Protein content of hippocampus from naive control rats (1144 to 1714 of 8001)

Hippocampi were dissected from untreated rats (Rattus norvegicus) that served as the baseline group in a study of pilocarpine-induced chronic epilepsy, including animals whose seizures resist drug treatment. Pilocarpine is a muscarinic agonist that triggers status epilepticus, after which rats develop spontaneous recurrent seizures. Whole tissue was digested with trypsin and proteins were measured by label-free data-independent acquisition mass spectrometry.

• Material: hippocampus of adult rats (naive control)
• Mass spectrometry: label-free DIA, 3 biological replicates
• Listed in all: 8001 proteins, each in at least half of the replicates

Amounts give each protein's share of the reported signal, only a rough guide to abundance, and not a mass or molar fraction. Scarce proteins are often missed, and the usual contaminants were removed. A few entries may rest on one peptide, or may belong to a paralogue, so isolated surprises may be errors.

rank	gene	abundance (%)	seen_in
1144	Pcca	0.015	3/3
1145	Tubb6	0.015	3/3
1146	Vps26a	0.015	3/3
1147	Sars1	0.015	3/3
1148	Grm2	0.015	3/3
1149	Nrxn2	0.015	3/3
1150	Rpl3	0.015	3/3
1151	Rps15	0.015	3/3
1152	Hyou1	0.015	3/3
1153	Por	0.015	3/3
1154	Itpa	0.015	3/3
1155	Tspan7	0.015	3/3
1156	Cracdl	0.015	3/3
1157	Ptpn11	0.015	3/3
1158	Csrp1	0.015	3/3
1159	Adam22	0.015	3/3
1160	Enoph1	0.015	3/3
1161	Dnajb6	0.015	3/3
1162	Lap3	0.015	3/3
1163	Trappc3	0.015	3/3
1164	Cdh2	0.015	3/3
1165	Pde1a	0.015	3/3
1166	Psmb6	0.015	3/3
1167	Ctsb	0.015	3/3
1168	Apoo	0.015	3/3
1169	Sh3gl3	0.015	3/3
1170	Fyn	0.015	3/3
1171	Gk	0.015	3/3
1172	Flot1	0.015	3/3
1173	Etfb	0.015	3/3
1174	Tmed9	0.015	3/3
1175	Rps21	0.015	3/3
1176	Acyp2	0.015	3/3
1177	Mtch1	0.015	3/3
1178	Chn1	0.015	3/3
1179	Anxa6	0.015	3/3
1180	Olfm1	0.015	3/3
1181	Gps1	0.015	3/3
1182	Gng5	0.015	3/3
1183	Hadh	0.015	3/3
1184	Elavl4	0.015	3/3
1185	Rpl24	0.015	3/3
1186	Etfdh	0.015	3/3
1187	Hsd17b4	0.015	3/3
1188	Rps26	0.015	3/3
1189	Phactr1	0.015	3/3
1190	Nwd2	0.015	3/3
1191	Ube2o	0.015	3/3
1192	Cisd2	0.015	3/3
1193	Ahnak	0.015	3/3
1194	Rpl23	0.015	3/3
1195	Nipsnap2	0.015	3/3
1196	Rpl36	0.015	3/3
1197	P4hb	0.015	3/3
1198	Psmd7	0.015	3/3
1199	Aprt	0.015	3/3
1200	Ak3	0.015	3/3
1201	Lgals1	0.014	3/3
1202	Nt5dc3	0.014	3/3
1203	Vat1l	0.014	3/3
1204	Lingo1	0.014	3/3
1205	Nnt	0.014	3/3
1206	Rnh1	0.014	3/3
1207	Kpna3	0.014	3/3
1208	Mcts1	0.014	3/3
1209	Ube2k	0.014	3/3
1210	Gas7	0.014	3/3
1211	Cul5	0.014	3/3
1212	Parvb	0.014	3/3
1213	Pcdh9	0.014	3/3
1214	Slc7a8	0.014	3/3
1215	Scai	0.014	3/3
1216	Cab39	0.014	3/3
1217	Sorbs2	0.014	3/3
1218	Gpd2	0.014	3/3
1219	Pfdn6	0.014	3/3
1220	Rpl14	0.014	3/3
1221	Adam11	0.014	3/3
1222	Ap1m1	0.014	3/3
1223	Arrb1	0.014	3/3
1224	Tp53i11	0.014	3/3
1225	Gstt3	0.014	3/3
1226	Mrps27	0.014	3/3
1227	Glrx3	0.014	3/3
1228	Acta1	0.014	3/3
1229	Stx7	0.014	3/3
1230	Hapln4	0.014	3/3
1231	H1-5	0.014	3/3
1232	Hspb8	0.014	3/3
1233	Rpn1	0.014	3/3
1234	Pi4ka	0.014	3/3
1235	Psmd2	0.014	3/3
1236	Gsn	0.014	3/3
1237	Kif5c	0.014	3/3
1238	Plpbp	0.014	3/3
1239	Jpt1	0.014	3/3
1240	Ndufa1	0.014	3/3
1241	Ppp1r1b	0.014	3/3
1242	Dnaja2	0.014	3/3
1243	Pdcd6ip	0.014	3/3
1244	Hectd4	0.014	3/3
1245	Rap1gap2	0.014	3/3
1246	Akr7a2	0.014	3/3
1247	Cyb5r1	0.014	3/3
1248	Sult4a1	0.014	3/3
1249	Hnrnpab	0.014	3/3
1250	Kif2a	0.014	3/3
1251	Rps24	0.014	3/3
1252	Vgf	0.014	3/3
1253	Ntrk2	0.014	3/3
1254	Epm2aip1	0.014	3/3
1255	Ube2d3	0.014	3/3
1256	Hnrnpul2	0.014	3/3
1257	Slc24a2	0.014	3/3
1258	Tomm5	0.014	3/3
1259	Actr3b	0.014	3/3
1260	Dip2c	0.014	3/3
1261	Ppp1r9b	0.014	3/3
1262	App	0.014	3/3
1263	Psmd14	0.014	3/3
1264	Prxl2a	0.014	3/3
1265	Ppp2r2a	0.014	3/3
1266	Mt-nd1	0.014	3/3
1267	Ppp5c	0.014	3/3
1268	Acyp1	0.014	3/3
1269	Rcn2	0.013	3/3
1270	Erp29	0.013	3/3
1271	Cyp46a1	0.013	3/3
1272	Gabarapl1	0.013	3/3
1273	Cck	0.013	3/3
1274	Dync1i1	0.013	3/3
1275	Snx12	0.013	3/3
1276	Rims2	0.013	3/3
1277	Eif2s1	0.013	3/3
1278	Csnk2a1	0.013	3/3
1279	Eri3	0.013	3/3
1280	Ptrh2	0.013	3/3
1281	Rhot1	0.013	3/3
1282	Snx1	0.013	3/3
1283	Brsk1	0.013	3/3
1284	Rps28	0.013	3/3
1285	Ppt1	0.013	3/3
1286	Tmem11	0.013	3/3
1287	Vps26b	0.013	3/3
1288	Shank3	0.013	3/3
1289	Aoc3	0.013	3/3
1290	Gng4	0.013	3/3
1291	Cul1	0.013	3/3
1292	Lxn	0.013	3/3
1293	Ehd1	0.013	3/3
1294	Mtfp1	0.013	3/3
1295	Rheb	0.013	3/3
1296	Akap5	0.013	3/3
1297	Nrxn3	0.013	3/3
1298	Ddx39b	0.013	3/3
1299	Cops3	0.013	3/3
1300	Hsbp1	0.013	3/3
1301	Abhd11	0.013	3/3
1302	Cdh13	0.013	3/3
1303	Pspc1	0.013	3/3
1304	Psmc5	0.013	3/3
1305	Bcat1	0.013	3/3
1306	Atcay	0.013	3/3
1307	Prkcsh	0.013	3/3
1308	Htt	0.013	3/3
1309	Prpf19	0.013	3/3
1310	Tmx4	0.013	3/3
1311	Psmc2	0.013	3/3
1312	Ddx3x	0.013	3/3
1313	Lamp1	0.013	3/3
1314	Nudc	0.013	3/3
1315	Tpp1	0.013	3/3
1316	Slc32a1	0.013	3/3
1317	Myo1d	0.013	3/3
1318	Rasal1	0.013	3/3
1319	Rims1	0.013	3/3
1320	Cmtm5	0.013	3/3
1321	Anxa11	0.013	3/3
1322	Sar1a	0.013	3/3
1323	Sntb1	0.013	3/3
1324	Trim2	0.013	3/3
1325	Vps33b	0.013	3/3
1326	Rpl22	0.013	3/3
1327	Ddah2	0.013	3/3
1328	Rpl38	0.013	3/3
1329	Rap1gap	0.013	3/3
1330	Tf	0.013	3/3
1331	Fus	0.013	3/3
1332	Dnpep	0.013	3/3
1333	Ewsr1	0.013	3/3
1334	Slc9a6	0.013	3/3
1335	Grm3	0.013	3/3
1336	Psmd3	0.013	3/3
1337	Garem1	0.013	3/3
1338	Myef2	0.013	3/3
1339	Hnrnpm	0.013	3/3
1340	Ddb1	0.013	3/3
1341	Mcee	0.013	3/3
1342	Iqsec2	0.013	3/3
1343	Appl1	0.013	3/3
1344	Rps12l11	0.013	3/3
1345	Uso1	0.013	3/3
1346	Kctd12	0.012	3/3
1347	Fahd1	0.012	3/3
1348	Scg2	0.012	3/3
1349	Ppm1h	0.012	3/3
1350	Cntnap2	0.012	3/3
1351	Acsf2	0.012	3/3
1352	Uba6	0.012	3/3
1353	Set	0.012	3/3
1354	Gpr37l1	0.012	3/3
1355	Pycr3	0.012	3/3
1356	Ppm1a	0.012	3/3
1357	Ctxn1	0.012	3/3
1358	Jam3	0.012	3/3
1359	AABR07032457.1	0.012	3/3
1360	Bola2	0.012	3/3
1361	Psma2	0.012	3/3
1362	Arl3	0.012	3/3
1363	Pmm2	0.012	3/3
1364	Cyb5b	0.012	3/3
1365	Ap3s2	0.012	3/3
1366	Aldh7a1	0.012	3/3
1367	Nit1	0.012	3/3
1368	Stxbp5	0.012	3/3
1369	Hgs	0.012	3/3
1370	Eif3k	0.012	3/3
1371	Nudcd3	0.012	3/3
1372	Klc1	0.012	3/3
1373	Twf1	0.012	3/3
1374	Unc13a	0.012	3/3
1375	Eps15l1	0.012	3/3
1376	Map1lc3b	0.012	3/3
1377	Huwe1	0.012	3/3
1378	Atxn10	0.012	3/3
1379	Cdipt	0.012	3/3
1380	G6pdx	0.012	3/3
1381	Tprg1l	0.012	3/3
1382	Ampd2	0.012	3/3
1383	Tfg	0.012	3/3
1384	Pip4k2c	0.012	3/3
1385	Mcu	0.012	3/3
1386	Folh1	0.012	3/3
1387	Osbpl1a	0.012	3/3
1388	Fnbp1l	0.012	3/3
1389	Pakap	0.012	3/3
1390	Me1	0.012	3/3
1391	Xpo1	0.012	3/3
1392	Rps6ka2	0.012	3/3
1393	Cse1l	0.012	3/3
1394	Plxnc1	0.012	3/3
1395	Cmtm4	0.012	3/3
1396	Gbe1	0.012	3/3
1397	Snd1	0.012	3/3
1398	Mgll	0.012	3/3
1399	Psmb3	0.012	3/3
1400	Sgtb	0.012	3/3
1401	Bri3bp	0.012	3/3
1402	Agpat1	0.012	3/3
1403	Anp32a	0.012	3/3
1404	Vma21	0.012	3/3
1405	Arl6ip5	0.012	3/3
1406	Mpi	0.012	3/3
1407	Snrpd3	0.012	3/3
1408	Numa1	0.012	3/3
1409	Shank2	0.012	3/3
1410	Rap2a	0.012	3/3
1411	Sdhd	0.012	3/3
1412	Tmem160	0.012	3/3
1413	Stam	0.012	3/3
1414	Smndc1	0.012	3/3
1415	Cacybp	0.012	3/3
1416	Arhgef2	0.012	3/3
1417	Macroh2a2	0.012	3/3
1418	Stim1	0.012	3/3
1419	Cfap20	0.012	3/3
1420	Gstm2	0.012	3/3
1421	Naxd	0.012	3/3
1422	Lrpprc	0.012	3/3
1423	Ubqln1	0.012	3/3
1424	Psmd6	0.012	3/3
1425	Prkce	0.012	3/3
1426	Crk	0.012	3/3
1427	Adsl	0.012	3/3
1428	Ctnnd2	0.012	3/3
1429	Eif4g1	0.012	3/3
1430	Sdhc	0.012	3/3
1431	Pllp	0.012	3/3
1432	Ilvbl	0.012	3/3
1433	Coro2b	0.012	3/3
1434	Ppp1cb	0.012	3/3
1435	Twf2	0.012	3/3
1436	Plxna3	0.012	3/3
1437	Gdpd1	0.012	3/3
1438	Dpp10	0.011	3/3
1439	Pcdh7	0.011	3/3
1440	Ppa2	0.011	3/3
1441	Pa2g4	0.011	3/3
1442	Psmc3	0.011	3/3
1443	Cpne5	0.011	3/3
1444	Camkk1	0.011	3/3
1445	Fam210a	0.011	3/3
1446	Pgm3	0.011	3/3
1447	Ahcyl2	0.011	3/3
1448	Rpl21	0.011	3/3
1449	Cops5	0.011	3/3
1450	Gnai3	0.011	3/3
1451	Rab35	0.011	3/3
1452	Slc7a5	0.011	3/3
1453	Pdap1	0.011	3/3
1454	Ptk2b	0.011	3/3
1455	Psmd11	0.011	3/3
1456	Ufm1	0.011	3/3
1457	Vcl	0.011	3/3
1458	Tmem163	0.011	3/3
1459	Sparcl1	0.011	3/3
1460	Snrpb	0.011	3/3
1461	Sar1b	0.011	3/3
1462	Dars1	0.011	3/3
1463	Bbs9	0.011	3/3
1464	Afg3l2	0.011	3/3
1465	Erp44	0.011	3/3
1466	Mlec	0.011	3/3
1467	Guk1	0.011	3/3
1468	Thop1	0.011	3/3
1469	Dbt	0.011	3/3
1470	Aldh1l1	0.011	3/3
1471	Snph	0.011	3/3
1472	rCG_62637	0.011	3/3
1473	Gabrg2	0.011	3/3
1474	Tomm34	0.011	3/3
1475	Fau	0.011	3/3
1476	Ptges3	0.011	3/3
1477	Strn	0.011	3/3
1478	Abhd12	0.011	3/3
1479	Lyplal1	0.011	3/3
1480	Pmpcb	0.011	3/3
1481	Stxbp6	0.011	3/3
1482	Cryl1	0.011	3/3
1483	Nit2	0.011	3/3
1484	Dock3	0.011	3/3
1485	Lnpk	0.011	3/3
1486	Usp14	0.011	3/3
1487	LOC295241	0.011	3/3
1488	Armc1	0.011	3/3
1489	Sirt5	0.011	3/3
1490	Syt7	0.011	3/3
1491	Ltbp2	0.011	3/3
1492	Acy1a	0.011	3/3
1493	Daglb	0.011	3/3
1494	Khsrp	0.011	3/3
1495	Cdv3	0.011	3/3
1496	Frrs1l	0.011	3/3
1497	Tmem33	0.011	3/3
1498	Mtdh	0.011	3/3
1499	Strap	0.011	3/3
1500	Asap1	0.011	3/3
1501	Clasp2	0.011	3/3
1502	Cnpy2	0.011	3/3
1503	Srp54	0.011	3/3
1504	Ssr1	0.011	3/3
1505	Sugt1	0.011	3/3
1506	Cyb5a	0.011	3/3
1507	Borcs7	0.011	3/3
1508	Alyref	0.011	3/3
1509	Magi2	0.011	3/3
1510	Fdxr	0.011	3/3
1511	Pacsin2	0.011	3/3
1512	Rtcb	0.011	3/3
1513	Mstn	0.011	3/3
1514	Aldh1b1	0.011	3/3
1515	Pdcd10	0.011	3/3
1516	Syt2	0.011	3/3
1517	Dync1li2	0.011	3/3
1518	Slc17a6	0.011	3/3
1519	Elavl1	0.011	3/3
1520	Dync1i2	0.011	3/3
1521	Mink1	0.011	3/3
1522	Mtx2	0.011	3/3
1523	Kiaa1549	0.011	3/3
1524	Rapgef2	0.011	3/3
1525	Ccny	0.011	3/3
1526	Rpl10	0.011	3/3
1527	Fxr1	0.011	3/3
1528	Eif4g2	0.011	3/3
1529	Scamp3	0.011	3/3
1530	Btbd17	0.011	3/3
1531	Pck2	0.011	3/3
1532	Kbtbd11	0.011	3/3
1533	Slc25a1	0.011	3/3
1534	Dag1	0.011	3/3
1535	Gak	0.011	3/3
1536	Adam23	0.011	3/3
1537	Ckap5	0.011	3/3
1538	Pclo	0.011	3/3
1539	Arf4	0.011	3/3
1540	Calu	0.011	3/3
1541	Nrn1	0.011	3/3
1542	Cadps2	0.011	3/3
1543	Cfl2	0.011	3/3
1544	Pak3	0.011	3/3
1545	Rps5	0.011	3/3
1546	Rexo2	0.011	3/3
1547	Yars1	0.011	3/3
1548	Fkbp4	0.011	3/3
1549	Gspt1	0.011	3/3
1550	Psmb5	0.011	3/3
1551	Lrrc59	0.011	3/3
1552	Gga3	0.011	3/3
1553	Ptma	0.011	3/3
1554	Vps4a	0.011	3/3
1555	C2cd2l	0.011	3/3
1556	Sh3bgrl	0.011	3/3
1557	Rpl32	0.011	3/3
1558	Nlgn3	0.011	3/3
1559	Armc10	0.011	3/3
1560	Pfdn1	0.011	3/3
1561	Atad3a	0.011	3/3
1562	Pde1b	0.01	3/3
1563	Chchd6	0.01	3/3
1564	Wdr13	0.01	3/3
1565	Camk2n1	0.01	3/3
1566	Tecpr1	0.01	3/3
1567	Arfgap1	0.01	3/3
1568	Gpx4	0.01	3/3
1569	Acbd6	0.01	3/3
1570	Epha4	0.01	3/3
1571	Enah	0.01	3/3
1572	Arf6	0.01	3/3
1573	Carhsp1	0.01	3/3
1574	Ndufab1	0.01	3/3
1575	Tmem106a	0.01	3/3
1576	S1pr1	0.01	3/3
1577	Cyth1	0.01	3/3
1578	Mtmr2	0.01	3/3
1579	Frs2	0.01	3/3
1580	Nqo1	0.01	3/3
1581	Jup	0.01	3/3
1582	Ccar2	0.01	3/3
1583	Igh-1a	0.01	3/3
1584	Hnrnph1	0.01	3/3
1585	Cars1	0.01	3/3
1586	Nf1	0.01	3/3
1587	Marcksl1	0.01	3/3
1588	Wdr47	0.01	3/3
1589	Cd99l2	0.01	3/3
1590	Erc2	0.01	3/3
1591	Tra2b	0.01	3/3
1592	Hbb-b1	0.01	3/3
1593	Prkaca	0.01	3/3
1594	Mpp3	0.01	3/3
1595	Cops4	0.01	3/3
1596	Nectin1	0.01	3/3
1597	Agk	0.01	3/3
1598	Gprc5b	0.01	3/3
1599	Jakmip1	0.01	3/3
1600	Gba1	0.01	3/3
1601	Vamp1	0.01	3/3
1602	Mrtfb	0.01	3/3
1603	Camkk2	0.01	3/3
1604	Decr1	0.01	3/3
1605	Clint1	0.01	3/3
1606	Actn2	0.01	3/3
1607	Txndc17	0.01	3/3
1608	Dynlrb1	0.01	3/3
1609	Bles03	0.01	3/3
1610	Gm56451	0.01	3/3
1611	Vcpip1	0.01	3/3
1612	Srm	0.01	3/3
1613	Hist3h2ba	0.01	3/3
1614	Cops7a	0.01	3/3
1615	Nfu1	0.01	3/3
1616	Cep170b	0.01	3/3
1617	Vps8	0.01	3/3
1618	Ddx17	0.01	3/3
1619	Necab1	0.01	3/3
1620	Tpd52	0.01	3/3
1621	Tsn	0.01	3/3
1622	Vamp7	0.01	3/3
1623	Mlf2	0.01	3/3
1624	Slc25a10	0.01	3/3
1625	Shisa7	0.01	3/3
1626	Kif3b	0.01	3/3
1627	Gca	0.01	3/3
1628	Slc15a2	0.0099	3/3
1629	Psmd4	0.0099	3/3
1630	Cd81	0.0099	3/3
1631	Ppp2r5e	0.0099	3/3
1632	Rps23	0.0099	3/3
1633	Itih3	0.0099	3/3
1634	S100a16	0.0099	3/3
1635	Ptgr2	0.0099	3/3
1636	Cadm1	0.0099	3/3
1637	Fkbp3	0.0099	3/3
1638	Rabif	0.0099	3/3
1639	Cdk5	0.0098	3/3
1640	Slc14a1	0.0098	3/3
1641	Caskin1	0.0098	3/3
1642	Iars1	0.0098	3/3
1643	Arpp19	0.0098	3/3
1644	Tapt1	0.0098	3/3
1645	Tbc1d10b	0.0098	3/3
1646	Kif21b	0.0098	3/3
1647	Cnksr2	0.0098	3/3
1648	Top2b	0.0098	3/3
1649	Kyat3	0.0098	3/3
1650	Elmod1	0.0098	3/3
1651	Vbp1	0.0098	3/3
1652	Agap2	0.0098	3/3
1653	Ociad1	0.0098	3/3
1654	Pip4k2a	0.0098	3/3
1655	Mrpl12	0.0098	3/3
1656	Agl	0.0098	3/3
1657	Skic8	0.0098	3/3
1658	Dlgap1	0.0097	3/3
1659	Nisch	0.0097	3/3
1660	Slc30a1	0.0097	3/3
1661	Babam1	0.0097	3/3
1662	Tceal6	0.0097	3/3
1663	Lta4h	0.0097	3/3
1664	Ppp1cc	0.0097	3/3
1665	Tpm4	0.0097	3/3
1666	Prep	0.0097	3/3
1667	Slc8a1	0.0097	3/3
1668	Celf1	0.0097	3/3
1669	Rps17	0.0097	3/3
1670	Dlgap2	0.0097	3/3
1671	Scamp4	0.0097	3/3
1672	Arcn1	0.0097	3/3
1673	Nceh1	0.0097	3/3
1674	Tiprl	0.0097	3/3
1675	Vps50	0.0096	3/3
1676	Igfn1	0.0096	3/3
1677	Aimp1	0.0096	3/3
1678	Fam136a	0.0096	3/3
1679	Hmgcs1	0.0096	3/3
1680	Hars1	0.0096	3/3
1681	Nme3	0.0096	3/3
1682	Fam98b	0.0096	3/3
1683	Lin7b	0.0096	3/3
1684	Rgs17	0.0096	3/3
1685	Abracl	0.0095	3/3
1686	Etl4	0.0095	3/3
1687	Slc6a9	0.0095	3/3
1688	Grin2b	0.0095	3/3
1689	Dgki	0.0095	3/3
1690	Kcna1	0.0095	3/3
1691	Ass1	0.0095	3/3
1692	Gmps	0.0095	3/3
1693	Pls3	0.0095	3/3
1694	Snu13	0.0095	3/3
1695	Copa	0.0095	3/3
1696	Slc27a4	0.0095	3/3
1697	Fkbp1b	0.0095	3/3
1698	Clu	0.0095	3/3
1699	Ccdc65	0.0095	2/3
1700	Pak2	0.0095	3/3
1701	Endod1	0.0095	3/3
1702	Rab3b	0.0095	3/3
1703	Caprin1	0.0094	3/3
1704	Cmas	0.0094	3/3
1705	Naa25	0.0094	3/3
1706	Trappc12	0.0094	3/3
1707	Galt	0.0094	3/3
1708	Rbbp7	0.0094	3/3
1709	Eif4e	0.0094	3/3
1710	Cul3	0.0094	3/3
1711	Lmnb1	0.0094	3/3
1712	Necab2	0.0094	3/3
1713	Plcl1	0.0094	3/3
1714	Hdgf	0.0094	3/3